Zea mays LOC100282806 Ribonucleoprotein [K7TYJ1]

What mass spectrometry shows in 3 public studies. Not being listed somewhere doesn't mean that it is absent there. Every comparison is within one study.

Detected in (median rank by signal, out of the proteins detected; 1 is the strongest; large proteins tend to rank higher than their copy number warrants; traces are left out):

  leaf	#250 of 1500 (3 studies, 210 to 360)

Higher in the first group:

  water stress vs well-watered — leaves of drought-sensitive popcorn inbred line L61 (Zea mays var. everta) — 1.8-fold (n=3)

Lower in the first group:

  low nitrogen (10% N) vs high nitrogen (100% N) — leaves of popcorn inbred line P2 (high nitrogen use efficiency) at V6 stage — 1.5-fold (n=3)
  PEG osmotic stress vs control in sensitive line — leaves of popcorn maize seedlings of the osmotic-sensitive inbred line 1877-3 — 5.4-fold (n=3)